Macrophage-capping protein (Capg) in Mus musculus (entries 1 to 261 of 523)

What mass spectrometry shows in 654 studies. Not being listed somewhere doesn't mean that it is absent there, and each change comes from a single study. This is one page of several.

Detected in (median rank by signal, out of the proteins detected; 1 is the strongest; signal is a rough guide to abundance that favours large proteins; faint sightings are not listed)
• Hoxb8-derived macrophages: rank 24 of 5100 (2 studies, 13 to 35)
• BMA3.1A7 cells: rank 37 of 5500 (1 study)
• IMG microglial cells: rank 46 of 7700 (2 studies, 19 to 74)
• macrophages: rank 40 of 5500 (2 studies, 36 to 44)
• bone marrow-derived macrophages (Mus musculus with Mycobacterium avium): rank 28 of 2100 (1 study)
• immortalized bone marrow-derived macrophages: rank 41 of 4400 (5 studies, 26 to 87)
• splenic marginal zone B cells: rank 50 of 4900 (1 study)
• γδT17 cells: rank 56 of 6100 (1 study)
• marginal zone B cells: rank 51 of 4900 (1 study)
• RAW264.7 cells: rank 51 of 4900 (5 studies, 20 to 87)
• mast cells: rank 61 of 6600 (1 study)
• gonadal white adipocytes: rank 67 of 7600 (1 study)
• cultured microglia: rank 66 of 7000 (1 study)
• peritoneal exudate cells: rank 55 of 4700 (1 study)
• bone marrow-derived macrophages: rank 50 of 3600 (13 studies, middle half 28 to 92)
• induced regulatory T cells: rank 55 of 3800 (1 study)
• BV-2 cells: rank 70 of 6000 (5 studies, 56 to 110)
• peritoneal macrophages: rank 75 of 6800 (1 study)
• peritoneal mast cells: rank 64 of 4700 (1 study)
• EpH4 cells: rank 40 of 1800 (1 study)
• bone marrow-derived dendritic cells: rank 56 of 2900 (2 studies, 47 to 64)
• osteoclasts: rank 62 of 3400 (1 study)
• alveolar macrophages: rank 75 of 4000 (1 study)
• bone marrow-derived dendritic cells (Mus musculus with Murine coronavirus): rank 60 of 2600 (1 study)
• C2C12 cells: rank 120 of 7200 (1 study)
• N9 microglia: rank 120 of 6300 (1 study)
• RAW264.7 cells (Mus musculus with Streptococcus suis): rank 79 of 2800 (1 study)
• bEnd.3 cells: rank 120 of 5300 (2 studies, 79 to 170)
• NCU10K cells: rank 110 of 3600 (1 study)
• Pfa1 embryonic fibroblasts: rank 79 of 1900 (1 study)
• Renca cells: rank 55 of 920 (1 study)
• nucleus pulposus: rank 120 of 4300 (1 study)
• immortalized macrophages: rank 110 of 3400 (2 studies, 90 to 130)
• sciatic nerve: rank 160 of 6400 (5 studies, 110 to 810)
• blood myeloid cells: rank 160 of 6000 (1 study)
• spinal cord macrophages: rank 200 of 8400 (1 study)
• pancreatic cancer cells: rank 190 of 7100 (1 study)
• monocytic MDSCs: rank 98 of 1900 (1 study)
• J774A.1 cells: rank 130 of 3200 (2 studies, 43 to 220)
• activated B cells: rank 210 of 7800 (2 studies, 110 to 310)
• paw skin: rank 210 of 6900 (2 studies, 160 to 250)
• C2C12 myoblasts: rank 110 of 1700 (1 study)
• kidney abscess (Mus musculus with Staphylococcus aureus): rank 130 of 2100 (1 study)
• saliva: rank 150 of 2700 (1 study)
• abscess interface (Mus musculus with Staphylococcus aureus): rank 130 of 2200 (1 study)
• preosteoclasts: rank 220 of 5600 (1 study)
• CD4+ T cells: rank 230 of 6100 (9 studies, middle half 160 to 450)
• tenocytes: rank 240 of 6200 (1 study)
• spleen B cells: rank 230 of 5900 (2 studies, 120 to 340)
• tear fluid: rank 110 of 1300 (2 studies, 110 to 120)
• CT26 cells: rank 150 of 2100 (1 study)
• PMJ2-R cells: rank 63 of 370 (1 study)
• MC3T3 cells: rank 72 of 480 (1 study)
• dorsal root ganglion: rank 290 of 7900 (3 studies, 240 to 870)
• LM3 cells: rank 250 of 5800 (1 study)
• pericytes: rank 240 of 5000 (1 study)
• RIL-175 cells: rank 150 of 1900 (1 study)
• bone marrow monocytes: rank 230 of 4100 (1 study)
• B cells: rank 280 of 6000 (3 studies, 230 to 560)
• AML cells: rank 300 of 5600 (1 study)
• renal proximal tubule cells: rank 180 of 2000 (1 study)
• NIH-3T3 cells: rank 260 of 4300 (9 studies, middle half 230 to 380)
• calvarial osteoblasts: rank 280 of 4800 (1 study)
• cornea: rank 130 of 1000 (2 studies, 110 to 150)
• lung neutrophils: rank 270 of 4000 (2 studies, 110 to 430)
• bone marrow inflammatory monocytes: rank 350 of 6700 (1 study)
• cytotoxic T cells: rank 360 of 6600 (5 studies, 230 to 700)
• bone marrow neutrophils: rank 300 of 3700 (4 studies, 120 to 460)
• cornea (Mus musculus with Homo sapiens): rank 150 of 830 (1 study)
• iKras PDAC cells: rank 370 of 5100 (1 study)
• lung adenocarcinoma cells: rank 390 of 5500 (1 study)
• 3T3-L1 adipocytes: rank 290 of 3000 (1 study)
• thoracic aorta: rank 490 of 7900 (1 study)
• spleen: rank 430 of 6100 (13 studies, middle half 280 to 1100)
• kidney (Mus musculus with Mouse kidney parvovirus): rank 250 of 2100 (1 study)
• lineage-negative bone marrow cells: rank 360 of 4000 (1 study)
• forearm bone: rank 460 of 6400 (1 study)
• aortic arch: rank 240 of 1700 (3 studies, 200 to 890)
• small cell lung cancer cells: rank 450 of 5700 (1 study)
• pelvis: rank 480 of 6100 (1 study)
• trachea: rank 220 of 1300 (1 study)
• femur: rank 390 of 3700 (2 studies, 340 to 430)
• kidney medullary cells: rank 410 of 4200 (1 study)
• natural killer cells: rank 440 of 4600 (2 studies, 150 to 740)
• visceral adipose tissue: rank 540 of 6300 (2 studies, 260 to 810)
• MutuDC cells: rank 550 of 6400 (1 study)
• CD8+ T cells: rank 560 of 6500 (15 studies, middle half 340 to 890)
• hepatoma cells: rank 650 of 8600 (1 study)
• mammary tumor cells: rank 370 of 2800 (2 studies, 90 to 640)
• fetal liver HSPCs: rank 430 of 3800 (1 study)
• hepatocellular carcinoma tumor: rank 230 of 1100 (1 study)
• Hoxb8-derived neutrophils: rank 440 of 3900 (1 study)
• circle of Willis: rank 460 of 4000 (1 study)
• skin: rank 370 of 2600 (4 studies, 220 to 660)
• fibroblasts: rank 580 of 6400 (2 studies, 580 to 590)
• cortical thymic epithelial cells: rank 400 of 2900 (1 study)
• TtT/GF cells: rank 330 of 2000 (1 study)
• leukemia stem cells: rank 580 of 6100 (2 studies, 360 to 800)
• bone marrow myeloid cells: rank 130 of 300 (1 study)
• cancer-associated fibroblasts: rank 570 of 5500 (1 study)
• synovial fluid: rank 340 of 2000 (1 study)
• activated T cells: rank 370 of 2300 (1 study)
• periodontal ligament: rank 170 of 500 (1 study)
• C2C12 myotubes: rank 480 of 3700 (4 studies, 310 to 1500)
• preMegE bone marrow progenitors: rank 520 of 4200 (1 study)
• microglia: rank 580 of 5200 (9 studies, middle half 380 to 950)
• intestinal crypts: rank 520 of 4100 (1 study)
• T-cell blasts: rank 530 of 4100 (1 study)
• KPK cells: rank 510 of 3700 (1 study)
• hematopoietic stem cells: rank 330 of 1500 (3 studies, 290 to 460)
• myeloid-derived suppressor cells: rank 160 of 340 (1 study)
• splenic red pulp macrophages: rank 700 of 6400 (1 study)
• preCFU-E bone marrow progenitors: rank 580 of 4400 (1 study)
• J774A.1 cells (Mus musculus with Mycobacterium smegmatis): rank 180 of 430 (1 study)
• muscle stem cells: rank 670 of 5900 (2 studies, 510 to 830)
• Ba/F3 cells: rank 620 of 4900 (3 studies, 510 to 1400)
• pulmonary artery smooth muscle cells: rank 420 of 2200 (1 study)
• T cells: rank 640 of 5100 (4 studies, 440 to 950)
• epididymal white adipose tissue: rank 640 of 4800 (5 studies, 220 to 1100)
• blood basophils: rank 560 of 3700 (1 study)
• mIMCD-3 cells: rank 660 of 5100 (2 studies, 380 to 940)
• tendon: rank 500 of 3000 (2 studies, 340 to 670)
• subcutaneous adipose tissue: rank 740 of 6200 (2 studies, 580 to 900)
• podocytes: rank 820 of 7400 (1 study)
• ML-1 cells: rank 800 of 7000 (1 study)
• lung fibroblasts: rank 820 of 7100 (1 study)
• mesangial cells: rank 580 of 3500 (1 study)
• colonic mucus: rank 390 of 1500 (1 study)
• adipose tissue: rank 800 of 6500 (1 study)
• hematopoietic progenitor cells: rank 810 of 6600 (1 study)
• lung: rank 720 of 5000 (21 studies, middle half 440 to 1100)
• calvaria: rank 680 of 4600 (1 study)
• bronchoalveolar lavage fluid: rank 330 of 1100 (3 studies, 190 to 850)
• brain endothelial cells: rank 630 of 3700 (6 studies, 190 to 920)
• kidney cortex: rank 440 of 1800 (1 study)
• cecal submucosal edema: rank 480 of 2100 (1 study)
• aorta: rank 580 of 2800 (6 studies, 320 to 980)
• cochlea: rank 400 of 1300 (1 study)
• spermatogonia: rank 860 of 5900 (2 studies, 560 to 1200)
• muscle-tendon junction: rank 670 of 3400 (1 study)
• superior mesenteric artery: rank 560 of 2400 (1 study)
• blood progenitor cells: rank 1000 of 8300 (1 study)
• Hoxb8-FL cells: rank 590 of 2600 (1 study)
• subcutaneous white adipose tissue: rank 900 of 6100 (3 studies, 520 to 1600)
• ear dermis: rank 520 of 2000 (1 study)
• lymph node fibroblastic reticular cells: rank 630 of 2800 (1 study)
• embryonic fibroblasts: rank 830 of 4800 (26 studies, middle half 520 to 990)
• spleen T cells: rank 690 of 3300 (1 study)
• neuroblastoma tumor: rank 1100 of 8200 (2 studies, 700 to 1500)
• LLC cells: rank 900 of 5500 (1 study)
• glomerulus: rank 800 of 4200 (5 studies, 370 to 2700)
• cortical projection neurons: rank 470 of 1400 (1 study)
• forepaw: rank 730 of 3500 (1 study)
• sperm: rank 810 of 4200 (3 studies, 690 to 1500)
• small mesenteric artery: rank 420 of 1100 (1 study)
• bone marrow: rank 680 of 2600 (5 studies, 200 to 2100)
• thymus: rank 1200 of 7800 (3 studies, 950 to 1500)
• CGR8 cells: rank 1000 of 6000 (1 study)
• ovary: rank 1100 of 6900 (2 studies, 830 to 1400)
• cortical astrocytes: rank 840 of 3900 (2 studies, 760 to 910)
• CLU177 cells: rank 870 of 4100 (1 study)
• lung tumor-derived cells: rank 580 of 1800 (1 study)
• urine: rank 490 of 1300 (2 studies, 230 to 750)
• prostate: rank 760 of 3100 (2 studies, 750 to 760)
• back skin: rank 840 of 3600 (1 study)
• MPC3 cells: rank 720 of 2500 (1 study)
• lung tumor: rank 1000 of 5000 (2 studies, 840 to 1200)
• pre-B cells: rank 780 of 3000 (2 studies, 92 to 1500)
• Hepa 1-6 cells: rank 1100 of 6100 (2 studies, 190 to 2100)
• stomach: rank 1300 of 7700 (3 studies, 850 to 1800)
• activated CD4+ T cells: rank 990 of 4600 (2 studies, 790 to 1200)
• Th2 cells: rank 1200 of 7200 (2 studies, 320 to 2100)
• intestinal epithelial cells: rank 1200 of 7300 (1 study)
• type II pneumocytes: rank 590 of 1600 (1 study)
• kidney: rank 1100 of 5100 (24 studies, middle half 680 to 1300)
• back skin dermis: rank 640 of 1900 (1 study)
• intestine: rank 1300 of 7600 (3 studies, 1100 to 2500)
• skin fibroblasts: rank 1100 of 5400 (1 study)
• B16 cells: rank 1100 of 5600 (1 study)
• distal colon: rank 1200 of 6000 (1 study)
• right atrium: rank 1100 of 5500 (2 studies, 1100 to 1200)
• Th17 cells: rank 1000 of 4600 (2 studies, 220 to 1900)
• granulosa cells: rank 870 of 3200 (1 study)
• blastocyst: rank 1000 of 4400 (3 studies, 78 to 1900)
• naive CD8+ T cells: rank 1100 of 4700 (2 studies, 820 to 1300)
• pancreatic ductal adenocarcinoma xenograft (Homo sapiens with Mus musculus): rank 820 of 2800 (1 study)
• colon: rank 900 of 3300 (12 studies, middle half 570 to 1100)
• sublingual gland: rank 980 of 3900 (1 study)
• kidney glomerulus: rank 1500 of 8800 (1 study)
• lymph node T cells: rank 1300 of 7000 (1 study)
• cecum: rank 1000 of 4200 (1 study)
• soleus muscle: rank 1000 of 4200 (7 studies, 690 to 1900)
• primary myoblasts: rank 1100 of 5000 (2 studies, 880 to 1400)
• diaphragm: rank 1300 of 6100 (1 study)
• astrocytes: rank 1300 of 6800 (2 studies, 220 to 2400)
• seminal vesicle: rank 380 of 560 (1 study)
• glomerular endothelial cells: rank 1000 of 4000 (1 study)
• Pfa1 cells: rank 1000 of 4100 (1 study)
• ileum: rank 1000 of 3600 (2 studies, 700 to 1300)
• aortic root: rank 830 of 2400 (1 study)
• proximal colon: rank 1300 of 5900 (1 study)
• left atrium: rank 1200 of 5300 (2 studies, 1100 to 1300)
• naive CD4+ T cells: rank 1100 of 3800 (3 studies, 920 to 1500)
• flexor digitorum brevis muscle: rank 700 of 1700 (1 study)
• quadriceps muscle: rank 960 of 3100 (3 studies, 400 to 1200)
• E0771 cells: rank 1300 of 6000 (1 study)
• cortex: rank 1500 of 6700 (1 study)
• LSK hematopoietic stem and progenitor cells: rank 700 of 1500 (1 study)
• glomeruli: rank 1800 of 9700 (1 study)
• cardiac outflow tract: rank 1400 of 6200 (1 study)
• jejunum: rank 1400 of 5400 (3 studies, 860 to 1700)
• cerebrospinal fluid: rank 830 of 2000 (2 studies, 520 to 1100)
• muscle: rank 1100 of 3500 (2 studies, 1100 to 1200)
• Y1 cells: rank 1100 of 3400 (1 study)
• small intestine: rank 1600 of 6900 (1 study)
• gastrocnemius muscle: rank 1100 of 3100 (6 studies, 890 to 1600)
• cardiac endothelial cells: rank 920 of 2100 (1 study)
• skeletal muscle: rank 1200 of 3500 (12 studies, middle half 1100 to 1400)
• Hoxb8 progenitor cells: rank 1400 of 4800 (1 study)
• splenic CD4+ T cells: rank 860 of 1700 (1 study)
• ileum (Mus musculus with Schistosoma mansoni): rank 700 of 1100 (1 study)
• brown adipose tissue: rank 1600 of 5300 (6 studies, 1300 to 3300)
• extensor digitorum longus muscle: rank 1300 of 3400 (2 studies, 980 to 1500)
• ascites: rank 840 of 1500 (2 studies, 680 to 1000)
• middle cerebral artery: rank 730 of 1100 (1 study)
• pancreatic cancer organoids: rank 1600 of 5100 (1 study)
• bone marrow pro/pre-B cells: rank 1400 of 4200 (1 study)
• KP-1 cells: rank 1400 of 3600 (1 study)
• right ventricle: rank 1600 of 4800 (4 studies, 1300 to 2100)
• forebrain: rank 2000 of 7600 (1 study)
• left ventricle: rank 1600 of 4800 (5 studies, 1300 to 2100)
• cortical GFP-negative cells: rank 1400 of 3900 (2 studies, 1000 to 1900)
• colon epithelial cells: rank 1600 of 4700 (5 studies, 240 to 2400)
• colon (Mus musculus with Citrobacter rodentium): rank 1600 of 4700 (1 study)
• MH22a cells: rank 1900 of 6300 (1 study)
• activated splenocytes: rank 1800 of 5000 (1 study)
• liver sinusoidal endothelial cells: rank 2000 of 6500 (1 study)
• blood plasma: rank 1000 of 1700 (2 studies, 580 to 1500)
• reprogrammed hepatocytes: rank 1600 of 3800 (1 study)
• GT1-7 cells: rank 1600 of 3700 (1 study)
• hippocampal slice culture: rank 1100 of 1800 (1 study)
• rectus femoris muscle: rank 1400 of 2700 (1 study)
• gonadal adipose tissue: rank 2100 of 6400 (1 study)
• submandibular gland: rank 1700 of 3900 (1 study)
• pancreas: rank 2300 of 7400 (2 studies, 2300 to 2400)
• tibialis anterior muscle: rank 1400 of 2400 (2 studies, 990 to 1700)
• posterior presomitic mesoderm: rank 2400 of 7400 (1 study)
• heart: rank 1800 of 3900 (25 studies, middle half 1400 to 2200)
• dorsal root ganglion macrophages: rank 1200 of 1900 (1 study)
• reticulocytes: rank 1300 of 2000 (1 study)
• gastruloids: rank 2000 of 5000 (1 study)
• cortico-hippocampal neurons: rank 1800 of 3800 (1 study)
• skeletal muscle fibers: rank 1300 of 1800 (1 study)
• B16-F10 cells: rank 2600 of 7400 (1 study)
• large intestine: rank 2500 of 7300 (1 study)
• spinal cord: rank 1700 of 3400 (4 studies, 140 to 2100)
• gastric epithelial cells: rank 2100 of 4400 (1 study)
• anterior presomitic mesoderm: rank 2800 of 7500 (1 study)
• cardiomyocytes: rank 2500 of 5800 (2 studies, 1600 to 3400)
• morula: rank 2200 of 4300 (2 studies, 1300 to 3000)
• colon epithelium (Mus musculus with Citrobacter rodentium): rank 2700 of 6300 (1 study)